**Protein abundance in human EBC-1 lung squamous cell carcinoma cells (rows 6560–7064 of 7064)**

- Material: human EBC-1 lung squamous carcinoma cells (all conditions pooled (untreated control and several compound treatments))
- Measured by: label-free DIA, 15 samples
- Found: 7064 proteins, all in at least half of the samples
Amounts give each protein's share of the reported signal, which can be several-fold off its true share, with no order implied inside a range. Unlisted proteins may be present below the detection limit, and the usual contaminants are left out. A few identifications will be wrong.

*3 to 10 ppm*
- ABCB8
- ABCC3
- ABITRAM
- ABRACL
- ABRAXAS1
- ACBD7
- ADCK1
- ADCY3
- ADGRL2
- ADSS1
- AEBP2
- AFAP1L2
- AHCYL2
- AIG1
- ALAS1
- ALKBH1
- ALKBH3
- ALKBH6
- ALKBH7
- ALMS1
- ALS2CL
- AMIGO2
- AMOT
- ANAPC4
- ANGEL2
- ANKRD27
- ANKRD49
- ANKRD52
- APBB2
- APLF
- ARFGEF3
- ARHGAP24
- ARHGAP39
- ARHGEF11
- ARHGEF5
- ARL6
- ARNT
- ARRB2
- ARSD
- ATAD5
- ATAT1
- ATG4C
- ATP11C
- ATP13A3
- ATXN1
- ATXN7
- ATXN7L3
- B2RAV0 – KAT8 regulatory NSL complex subunit 3
- B3GLCT
- B3KQX0 – cDNA FLJ33228 fis, clone ASTRO2001122, highly similar to Zinc finger protein 64, isoforms 1 and 2
- B3KWJ0 – cDNA FLJ43147 fis, clone CTONG3008639, highly similar to Absent in melanoma 1 protein
- B4DE39 – cDNA FLJ57704, moderately similar to Homo sapiens BSD domain containing 1 (BSDC1), mRNA
- B4E2K2 – cDNA FLJ55665, highly similar to A-kinase anchor protein 2
- B4E2V3 – cDNA FLJ56606, highly similar to Serine/threonine-protein kinase TAO2
- B4E357 – Dipeptidyl peptidase 3
- B4GALT4
- B7Z532 – 60 kDa heat shock protein, mitochondrial
- BAZ2B
- BICD1
- BMAL1
- BRMS1
- BTN2A1
- C2CD3
- C2orf69
- C3orf38
- C7orf25
- C8orf76
- CADPS2
- CALCOCO1
- CARD6
- CARNMT1
- CASD1
- CASP9
- CASZ1
- CBX4
- CCDC102A
- CCDC28A
- CCDC80
- CD22
- CD99L2
- CDR2
- CENPN
- CENPT
- CEP68
- CEP76
- CEP78
- CEP83
- CFAP418
- CHPF
- CHPT1
- CHST14
- CINP
- CLIC3
- CLSTN3
- CLUAP1
- CNTNAP3
- COQ4
- COX18
- CPNE8
- CSNK1G2
- CSPP1
- CTIF
- CTPS2
- CYBC1
- CYLD
- CYP4X1
- D2HGDH
- DAB2IP
- DCAF11
- DCAF6
- DCP2
- DEF6
- DENND1A
- DGKZ
- DGLUCY
- DHX34
- DIPK2A
- DISP2
- DKFZp686E2459
- DKFZp686M0430
- DKFZp686O11112
- DOCK6
- DROSHA
- DTWD1
- DUS4L
- DYNC2I2
- DYNC2LI1
- DYRK1B
- E2F5
- EEF1AKMT1
- EFEMP1
- EFNB1
- EFNB2
- EHBP1
- EHF
- ELF4
- ELL2
- EME1
- ENTR1
- EPB41L5
- EPC1
- EPN3
- ERVK3-1
- ETV3
- EXOG
- FAAH
- FAAP100
- FAM193B
- FAM200C
- FAM50B
- FAM8A1
- FARP2
- FBXL19
- FBXO11
- FBXO3
- FBXW9
- FHOD3
- FLCN
- FMN1
- FN3K
- FPGT
- FRMD6
- FUT11
- G4
- GATA6
- GBP3
- GHDC
- GMPR
- GNG4
- GPATCH2
- GPBP1L1
- GPRC5C
- GSDME
- GSTCD
- GZF1
- HAUS2
- HAUS3
- HAUS5
- HCFC2
- HDAC4
- HDAC9
- HFE
- HOMEZ
- HPS3
- HPSE
- ICA1
- IFFO2
- IFI44
- IFIH1
- IGF1R
- IKBKB
- IL1RAP
- INO80
- INO80B
- INPP5B
- IP6K1
- ITGB1BP1
- ITPKB
- JADE3
- JARID2
- JPH1
- KANSL3
- KAT2A
- KAT5
- KBTBD11
- KCNAB2
- KDM1B
- KDM3A
- KDM5B
- KIAA1191
- KIDINS220
- KLF13
- KLHDC7A
- KLHL11
- KLHL5
- KLK10
- KPTN
- KXD1
- L3HYPDH
- LARP6
- LBHD1
- LCK
- LCOR
- LIAS
- LIN37
- LIN9
- LMO4
- LPCAT4
- LPIN2
- LPIN3
- LRIG3
- LRP10
- LRRC42
- LYPD3
- LZTR1
- LZTS2
- MACIR
- MAGI2
- MANEAL
- MAP3K1
- MAPKBP1
- MAST4
- MDFIC
- MED26
- MEGF9
- MGAT4B
- MINDY1
- MLLT10
- MLLT6
- MLX
- MPDU1
- MSL2
- MT1X
- MTERF4
- MTMR10
- MTMR2
- MTO1
- MUS81
- MYO19
- MZT2A
- NAPB
- NAV1
- NAV3
- NBL1
- NBR1
- NCKAP5L
- NCOA1
- NDN
- NEK4
- NEO1
- NFIB
- NFX1
- NGFR
- NGRN
- NPAT
- NPRL3
- NR1H2
- NR2C2
- NRDE2
- ODF2
- OK/KNS-cl.6
- OSBPL1A
- P2RX4
- PACS2
- PAGR1
- PAK6
- PAPOLG
- PARP2
- PAXIP1
- PCGF5
- PCNX3
- PEMT
- PEX26
- PHF21A
- PIBF1
- PIGO
- PIK3CB
- PJA2
- pk
- PLEKHG2
- PLEKHJ1
- PLPP3
- PNPLA2
- POLG
- POLI
- POLL
- POLR3GL
- POMGNT1
- PPIP5K1
- PPP1R11
- PPP1R13B
- PPP1R16A
- PPP2R3A
- PRDM15
- PRKACB
- PRMT9
- PROSER1
- PRR11
- PRR14L
- PRR3
- PSD3
- PTCD2
- PTPMT1
- PTPN14
- PTPN3
- PWWP3A
- PYROXD1
- Q6LAF9 – Cathepsin B
- R3HCC1L
- RAB28
- RABGAP1L
- RAD54L2
- RADX
- RANGRF
- RAP2A
- RAPGEF1
- RAPGEF2
- RBSN
- RC3H2
- RELB
- RESF1
- RFXAP
- RGCC
- RGPD5
- RGS14
- RIN3
- RLIM
- RMDN2
- RNASEL
- RNF123
- RNF34
- RNF41
- RNFT1
- RPP21
- RPS6KA5
- RUBCN
- RUNDC1
- SAMD12
- SAMD9L
- SASH1
- SCAP
- SCAPER
- SCNN1A
- SCYL3
- SEC22A
- SEL1L3
- SENP7
- SETD1B
- SH3BP5L
- SHROOM1
- SHROOM2
- SIRPA
- SLC27A2
- SLC2A6
- SLC52A2
- SLC5A3
- SLC6A6
- SLCO3A1
- SMG5
- SMIM7
- SNAPC1
- SNAPC4
- SNUPN
- SOX13
- SP4
- SPPL2B
- SPRING1
- SRC
- SREBF2
- SSH2
- STK11
- STXBP5
- SUCO
- SUFU
- SUPT20H
- SUPT3H
- SYNE3
- TADA2A
- TANC1
- TBC1D1
- TBPL1
- TCF7L2
- TCIRG1
- TCP11L2
- TEF
- TESC
- TFPI
- TGFB1
- TGFB1I1
- TGFBR1
- THAP10
- TIAM1
- TINF2
- TMC4
- TMCO4
- TMEM102
- TMEM175
- TMEM181
- TMEM248
- TMEM67
- TMPPE
- TMT1B
- TNFRSF10B
- TNFRSF1A
- TNNT3
- TPCN1
- TPGS1
- TPST1
- TRAF3IP1
- TRAF3IP2
- TRAF6
- TRAPPC10
- TRAPPC9
- TREX1
- TRIM41
- TRMT11
- TRMT13
- TRPC4AP
- TRPM7
- TRUB2
- TSEN2
- TSNARE1
- TSTD1
- TTC12
- TTC17
- TTPAL
- TUBA3E
- TUBGCP4
- TUBGCP5
- TYW1
- UBE2J2
- UBE3B
- USP1
- USP20
- USP32
- USP46
- UVSSA
- VDR
- WDFY3
- WDR20
- WDR35
- WDR53
- WDR91
- WDSUB1
- YAE1
- ZBTB20
- ZBTB4
- ZBTB40
- ZC3H6
- ZDHHC4
- ZER1
- ZFC3H1
- ZFP62
- ZFP64
- ZFYVE27
- ZMYM1
- ZNF358
- ZNF385A
- ZNF507
- ZNF511
- ZNF513
- ZNF568
- ZNF581
- ZNF597
- ZNF652
- ZNF688
- ZNF696
- ZNF865
- ZNHIT1
- ZSCAN25

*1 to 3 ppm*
- ALG14
- C2orf15
- DHX40
- DMXL1
- FAM210B
- GARRE1
- HEATR5A
- KDM6A
- PER1
- SERPINE2
- STX2
- TRIM37
- UPF3A
- ZNF445
- ZNF770